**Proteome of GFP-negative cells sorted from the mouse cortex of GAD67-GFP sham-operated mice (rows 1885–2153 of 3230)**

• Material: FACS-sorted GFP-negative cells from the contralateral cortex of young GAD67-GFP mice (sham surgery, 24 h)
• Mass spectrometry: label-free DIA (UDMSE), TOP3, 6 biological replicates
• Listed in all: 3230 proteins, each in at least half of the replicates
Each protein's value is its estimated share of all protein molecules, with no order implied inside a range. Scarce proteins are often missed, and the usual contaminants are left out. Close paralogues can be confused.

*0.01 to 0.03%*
Gene	Accession	Protein
Abcf1	Q6P542	ATP-binding cassette sub-family F member 1
Abcf2	Q99LE6	ATP-binding cassette sub-family F member 2
Acadsb	Q9DBL1	Short/branched chain specific acyl-CoA dehydrogenase, mitochondrial
Acot1	O55137	Acyl-coenzyme A thioesterase 1
Acot2	Q9QYR9	Acyl-coenzyme A thioesterase 2, mitochondrial
Acyp1	P56376	Acylphosphatase-1
Adprh	P54923	ADP-ribosylhydrolase ARH1
Agk	Q9ESW4	Acylglycerol kinase, mitochondrial
Agpat3	Q9D517	1-acyl-sn-glycerol-3-phosphate acyltransferase gamma
Akap8	Q9DBR0	A-kinase anchor protein 8
Alox5	P48999	Polyunsaturated fatty acid 5-lipoxygenase
Ampd3	O08739	AMP deaminase 3
Ankmy1	Q8C0W1	Ankyrin repeat and MYND domain-containing protein 1
Ap3b1	Q9Z1T1	AP-3 complex subunit beta-1
Apc2	Q9Z1K7	Adenomatous polyposis coli protein 2
Aprt	P08030	Adenine phosphoribosyltransferase
Arhgef2	Q60875	Rho guanine nucleotide exchange factor 2
Arid1a	A2BH40	AT-rich interactive domain-containing protein 1A
Arpc5l	Q9D898	Actin-related protein 2/3 complex subunit 5-like protein
Atg3	Q9CPX6	Ubiquitin-like-conjugating enzyme ATG3
Atl3	Q91YH5	Atlastin-3
Atm	Q62388	Serine-protein kinase ATM
Atp4a	Q64436	Potassium-transporting ATPase alpha chain 1
Bag1	Q60739	BAG family molecular chaperone regulator 1
Bphl	Q8R164	Serine hydrolase BPHL
Brca2	P97929	Breast cancer type 2 susceptibility protein homolog
C1qa	P98086	Complement C1q subcomponent subunit A
C1qc	Q02105	Complement C1q subcomponent subunit C
Camk1d	Q8BW96	Calcium/calmodulin-dependent protein kinase type 1D
Casp8	O89110	Caspase-8
Ccdc22	Q9JIG7	Coiled-coil domain-containing protein 22
Ccdc57	Q6PHN1	Coiled-coil domain-containing protein 57
Cd2ap	Q9JLQ0	CD2-associated protein
Cdv3	Q4VAA2	Protein CDV3
Celf2	Q9Z0H4	CUGBP Elav-like family member 2
Cep135	Q6P5D4	Centrosomal protein of 135 kDa
Chd7	A2AJK6	Chromodomain-helicase-DNA-binding protein 7
Chil3	O35744	Chitinase-like protein 3
Chlsn	Q9CXL3	Cholesin
Chmp6	P0C0A3	Charged multivesicular body protein 6
Clptm1	Q8VBZ3	Putative lipid scramblase CLPTM1
Colgalt1	Q8K297	Procollagen galactosyltransferase 1
Copg1	Q9QZE5	Coatomer subunit gamma-1
Cops3	O88543	COP9 signalosome complex subunit 3
Cops5	O35864	COP9 signalosome complex subunit 5
Copz1	P61924	Coatomer subunit zeta-1
Cox7a2	P48771	Cytochrome c oxidase subunit 7A2, mitochondrial
Cpne3	Q8BT60	Copine-3
Cpsf3	Q9QXK7	Cleavage and polyadenylation specificity factor subunit 3
Crat	P47934	Carnitine O-acetyltransferase
Csrp1	P97315	Cysteine and glycine-rich protein 1
Ctnna2	Q61301	Catenin alpha-2
Ctnnbl1	Q9CWL8	Beta-catenin-like protein 1
Cttnbp2	B9EJA2	Cortactin-binding protein 2
Cul4a	Q3TCH7	Cullin-4A
Cybc1	Q3TYS2	Cytochrome b-245 chaperone 1
Cyfip2	Q5SQX6	Cytoplasmic FMR1-interacting protein 2
Dctn3	Q9Z0Y1	Dynactin subunit 3
Ddt	O35215	D-dopachrome decarboxylase
Dido1	Q8C9B9	Death-inducer obliterator 1
Dis3	Q9CSH3	Exosome complex exonuclease RRP44
Dmxl2	Q8BPN8	DmX-like protein 2
Dnajc3	Q91YW3	DnaJ homolog subfamily C member 3
Dnajc9	Q91WN1	DnaJ homolog subfamily C member 9
Dnm1	P39053	Dynamin-1
Dock6	Q8VDR9	Dedicator of cytokinesis protein 6
Dpm1	O70152	Dolichol-phosphate mannosyltransferase subunit 1
Drc7	Q6V3W6	Dynein regulatory complex subunit 7
Dscaml1	Q4VA61	Cell adhesion molecule DSCAML1
Dync1li1	Q8R1Q8	Cytoplasmic dynein 1 light intermediate chain 1
Echdc1	Q9D9V3	Ethylmalonyl-CoA decarboxylase
Eif3m	Q99JX4	Eukaryotic translation initiation factor 3 subunit M
Eif4e	P63073	Eukaryotic translation initiation factor 4E
Entpd1	P55772	Ectonucleoside triphosphate diphosphohydrolase 1
Epn1	Q80VP1	Epsin-1
Eps15l1	Q60902	Epidermal growth factor receptor substrate 15-like 1
Ergic1	Q9DC16	Endoplasmic reticulum-Golgi intermediate compartment protein 1
Erlin1	Q91X78	Erlin-1
Exoc4	O35382	Exocyst complex component 4
Exosc6	Q8BTW3	Exosome complex component MTR3
Exosc7	Q9D0M0	Exosome complex exonuclease RRP42
Exosc9	Q9JHI7	Exosome complex component RRP45
F13a1	Q8BH61	Coagulation factor XIII A chain
FAM120A	Q6A0A9	Constitutive coactivator of PPAR-gamma-like protein 1
Farsa	Q8C0C7	Phenylalanine--tRNA ligase alpha subunit
Fcer1g	P20491	High affinity immunoglobulin epsilon receptor subunit gamma
Fcgr1	P26151	High affinity immunoglobulin gamma Fc receptor I
Filip1	Q9CS72	Filamin-A-interacting protein 1
Fxr1	Q61584	RNA-binding protein FXR1
G3bp2	P97379	Ras GTPase-activating protein-binding protein 2
Galk2	Q68FH4	N-acetylgalactosamine kinase
Gdpd1	Q9CRY7	Lysophospholipase D GDPD1
Git1	Q68FF6	ARF GTPase-activating protein GIT1
Gja1	P23242	Gap junction alpha-1 protein
Gmpr2	Q99L27	GMP reductase 2
Golph3	Q9CRA5	Golgi phosphoprotein 3
Got1	P05201	Aspartate aminotransferase, cytoplasmic
Gpm6a	P35802	Neuronal membrane glycoprotein M6-a
Gsto1	O09131	Glutathione S-transferase omega-1
Gtf2f1	Q3THK3	General transcription factor IIF subunit 1
H2bc21	Q64524	Histone H2B type 2-E
Hck	P08103	Tyrosine-protein kinase HCK
Hebp1	Q9R257	Heme-binding protein 1
Hexa	P29416	Beta-hexosaminidase subunit alpha
Hibch	Q8QZS1	3-hydroxyisobutyryl-CoA hydrolase, mitochondrial
Hkdc1	Q91W97	Hexokinase HKDC1
Hmgcl	P38060	Hydroxymethylglutaryl-CoA lyase, mitochondrial
Hook3	Q8BUK6	Protein Hook homolog 3
Hpcal1	P62748	Hippocalcin-like protein 1
Hpgds	Q9JHF7	Hematopoietic prostaglandin D synthase
Hs1bp3	Q3TC93	HCLS1-binding protein 3
Hsdl2	Q2TPA8	Hydroxysteroid dehydrogenase-like protein 2
Hspb1	P14602	Heat shock protein beta-1
Hsph1	Q61699	Heat shock protein 105 kDa
Htatsf1	Q8BGC0	17S U2 SnRNP complex component HTATSF1
Hydin	Q80W93	Hydrocephalus-inducing protein
Iars2	Q8BIJ6	Isoleucine--tRNA ligase, mitochondrial
Ide	Q9JHR7	Insulin-degrading enzyme
Idi1	P58044	Isopentenyl-diphosphate Delta-isomerase 1
Ikzf1	Q03267	DNA-binding protein Ikaros
Itgax	Q9QXH4	Integrin alpha-X
Jakmip3	Q5DTN8	Janus kinase and microtubule-interacting protein 3
Kif20b	Q80WE4	Kinesin-like protein KIF20B
Klc1	O88447	Kinesin light chain 1
Kmt2c	Q8BRH4	Histone-lysine N-methyltransferase 2C
Kntc1	Q8C3Y4	Kinetochore-associated protein 1
Krt20	Q9D312	Keratin, type I cytoskeletal 20
Lamb2	Q61292	Laminin subunit beta-2
Lamtor1	Q9CQ22	Ragulator complex protein LAMTOR1
Lima1	Q9ERG0	LIM domain and actin-binding protein 1
Luc7l	Q9CYI4	Putative RNA-binding protein Luc7-like 1
Lypla1	P97823	Acyl-protein thioesterase 1
Map1a	Q9QYR6	Microtubule-associated protein 1A
Mapt	P10637	Microtubule-associated protein tau
Mbd3	Q9Z2D8	Methyl-CpG-binding domain protein 3
Mcm4	P49717	DNA replication licensing factor MCM4
Mdp1	Q9D967	Magnesium-dependent phosphatase 1
Me2	Q99KE1	NAD-dependent malic enzyme, mitochondrial
Memo1	Q91VH6	Protein MEMO1
Mesd	Q9ERE7	LRP chaperone MESD
Metap2	O08663	Methionine aminopeptidase 2
Mfap1	Q9CQU1	Microfibrillar-associated protein 1
Mical3	Q8CJ19	[F-actin]-monooxygenase MICAL3
Mmut	P16332	Methylmalonyl-CoA mutase, mitochondrial
Morf4l1	P60762	Mortality factor 4-like protein 1
Mphosph8	Q3TYA6	M-phase phosphoprotein 8
Mta1	Q8K4B0	Metastasis-associated protein MTA1
Myo1c	Q9WTI7	Unconventional myosin-Ic
Myo1f	P70248	Unconventional myosin-If
Myo7a	P97479	Unconventional myosin-VIIa
Naa16	Q9DBB4	N-alpha-acetyltransferase 16, NatA auxiliary subunit
Naip1	Q9QWK5	Baculoviral IAP repeat-containing protein 1a
Naip5	Q9R016	Baculoviral IAP repeat-containing protein 1e
Ncald	Q91X97	Neurocalcin-delta
Ndufa6	Q9CQZ5	NADH dehydrogenase [ubiquinone] 1 alpha subcomplex subunit 6
Ndufb11	O09111	NADH dehydrogenase [ubiquinone] 1 beta subcomplex subunit 11, mitochondrial
Nefm	P08553	Neurofilament medium polypeptide
Nek7	Q9ES74	Serine/threonine-protein kinase Nek7
Nelfcd	Q922L6	Negative elongation factor D
Nit2	Q9JHW2	Omega-amidase NIT2
Nln	Q91YP2	Neurolysin, mitochondrial
Nudcd2	Q9CQ48	NudC domain-containing protein 2
Nudt3	Q9JI46	Diphosphoinositol polyphosphate phosphohydrolase 1
Nup214	Q80U93	Nuclear pore complex protein Nup214
Nup35	Q8R4R6	Nucleoporin NUP35
Nup58	Q8R332	Nucleoporin p58/p45
Ociad1	Q9CRD0	OCIA domain-containing protein 1
Ocrl	Q6NVF0	Inositol polyphosphate 5-phosphatase OCRL
Osbp	Q3B7Z2	Oxysterol-binding protein 1
Oxsr1	Q6P9R2	Serine/threonine-protein kinase OSR1
Padi2	Q08642	Protein-arginine deiminase type-2
Parvb	Q9ES46	Beta-parvin
Parvg	Q9ERD8	Gamma-parvin
Pfdn2	O70591	Prefoldin subunit 2
Pfkl	P12382	ATP-dependent 6-phosphofructokinase, liver type
Pgrmc2	Q80UU9	Membrane-associated progesterone receptor component 2
Pip4k2b	Q80XI4	Phosphatidylinositol 5-phosphate 4-kinase type-2 beta
Pklr	P53657	Pyruvate kinase PKLR
Pla2g15	Q8VEB4	Lysosomal phospholipase A and acyltransferase
Plaa	P27612	Phospholipase A-2-activating protein
Plcl1	Q3USB7	Inactive phospholipase C-like protein 1
Plpbp	Q9Z2Y8	Pyridoxal phosphate homeostasis protein
Plrg1	Q922V4	Pleiotropic regulator 1
Plxna1	P70206	Plexin-A1
Plxnb2	B2RXS4	Plexin-B2
Plxnd1	Q3UH93	Plexin-D1
Podxl	Q9R0M4	Podocalyxin
Pogz	Q8BZH4	Pogo transposable element with ZNF domain
Polr2d	Q9D7M8	DNA-directed RNA polymerase II subunit RPB4
Polr2h	Q923G2	DNA-directed RNA polymerases I, II, and III subunit RPABC3
Ppfibp1	Q8C8U0	Liprin-beta-1
Ppp2r2a	Q6P1F6	Serine/threonine-protein phosphatase 2A 55 kDa regulatory subunit B alpha isoform
Ppp6c	Q9CQR6	Serine/threonine-protein phosphatase 6 catalytic subunit
Prkacb	P68181	cAMP-dependent protein kinase catalytic subunit beta
Prpf31	Q8CCF0	U4/U6 small nuclear ribonucleoprotein Prp31
Prpsap2	Q8R574	Phosphoribosyl pyrophosphate synthase-associated protein 2
Psmd14	O35593	26S proteasome non-ATPase regulatory subunit 14
Psmd5	Q8BJY1	26S proteasome non-ATPase regulatory subunit 5
Psme3ip1	Q91WE2	PSME3-interacting protein
Ptprc	P06800	Receptor-type tyrosine-protein phosphatase C
Pygl	Q9ET01	Glycogen phosphorylase, liver form
Q9CWU4	Q9CWU4	UPF0690 protein C1orf52 homolog
Rab30	Q923S9	Ras-related protein Rab-30
Rab35	Q6PHN9	Ras-related protein Rab-35
Rab4a	P56371	Ras-related protein Rab-4A
Rad50	P70388	DNA repair protein RAD50
Rala	P63321	Ras-related protein Ral-A
Rbm22	Q8BHS3	Pre-mRNA-splicing factor RBM22
Rbp1	Q00915	Retinol-binding protein 1
Renbp	P82343	N-acylglucosamine 2-epimerase
Retsat	Q64FW2	All-trans-retinol 13,14-reductase
Rida	P52760	2-iminobutanoate/2-iminopropanoate deaminase
Rif1	Q6PR54	Telomere-associated protein RIF1
Rnf17	Q99MV7	RING finger protein 17
Rps6ka4	Q9Z2B9	Ribosomal protein S6 kinase alpha-4
Rragc	Q99K70	Ras-related GTP-binding protein C
Safb2	Q80YR5	Scaffold attachment factor B2
Sdf4	Q61112	45 kDa calcium-binding protein
Sec11a	Q9R0P6	Signal peptidase complex catalytic subunit SEC11A
Sec13	Q9D1M0	Protein SEC13 homolog
Sec23b	Q9D662	Protein transport protein Sec23B
Sf3b5	Q923D4	Splicing factor 3B subunit 5
Sh3gl1	Q62419	Endophilin-A2
Sin3a	Q60520	Paired amphipathic helix protein Sin3a
Slc25a20	Q9Z2Z6	Mitochondrial carnitine/acylcarnitine carrier protein
Slc25a31	Q3V132	ADP/ATP translocase 4
Smarcd1	Q61466	SWI/SNF-related matrix-associated actin-dependent regulator of chromatin subfamily D member 1
Specc1	Q5SXY1	Cytospin-B
Srprb	P47758	Signal recognition particle receptor subunit beta
Stag1	Q9D3E6	Cohesin subunit SA-1
Stard9	Q80TF6	StAR-related lipid transfer protein 9
Stk31	Q99MW1	Serine/threonine-protein kinase 31
Stxbp1	O08599	Syntaxin-binding protein 1
Supt6h	Q62383	Transcription elongation factor SPT6
Surf6	P70279	Surfeit locus protein 6
Syap1	Q9D5V6	Synapse-associated protein 1
Tango6	Q8C3S2	Transport and Golgi organization protein 6 homolog
Tbcb	Q9D1E6	Tubulin-folding cofactor B
Thoc1	Q8R3N6	THO complex subunit 1
Thoc2	B1AZI6	THO complex subunit 2
Thumpd1	Q99J36	THUMP domain-containing protein 1
Ticrr	Q8BQ33	Treslin
Timm44	O35857	Mitochondrial import inner membrane translocase subunit TIM44
Tnfaip8	Q921Z5	Tumor necrosis factor alpha-induced protein 8
Tomm34	Q9CYG7	Mitochondrial import receptor subunit TOM34
Top2a	Q01320	DNA topoisomerase 2-alpha
Tsc2	Q61037	Tuberin
Tspan14	Q8QZY6	Tetraspanin-14
Ttc21b	Q0HA38	Tetratricopeptide repeat protein 21B
Tubb1	A2AQ07	Tubulin beta-1 chain
Uba3	Q8C878	NEDD8-activating enzyme E1 catalytic subunit
Uba5	Q8VE47	Ubiquitin-like modifier-activating enzyme 5
Ubp1	Q811S7	Upstream-binding protein 1
Ufd1	P70362	Ubiquitin recognition factor in ER-associated degradation protein 1
Uqcrq	Q9CQ69	Cytochrome b-c1 complex subunit 8
Usp39	Q3TIX9	Ubiquitin carboxyl-terminal hydrolase 39
Utp20	Q5XG71	Small subunit processome component 20 homolog
Vta1	Q9CR26	Vacuolar protein sorting-associated protein VTA1 homolog
Washc2	Q6PGL7	WASH complex subunit 2
Wbp11	Q923D5	WW domain-binding protein 11
Wdr37	Q8CBE3	WD repeat-containing protein 37
Wnk2	Q3UH66	Serine/threonine-protein kinase WNK2
Wtap	Q9ER69	Pre-mRNA-splicing regulator WTAP
Xpnpep1	Q6P1B1	Xaa-Pro aminopeptidase 1
Yars1	Q91WQ3	Tyrosine--tRNA ligase, cytoplasmic
Yy1	Q00899	Transcriptional repressor protein YY1
Zc3h18	Q0P678	Zinc finger CCCH domain-containing protein 18
Znf22	Q9ERU3	Zinc finger protein 22
Znf512	Q69Z99	Zinc finger protein 512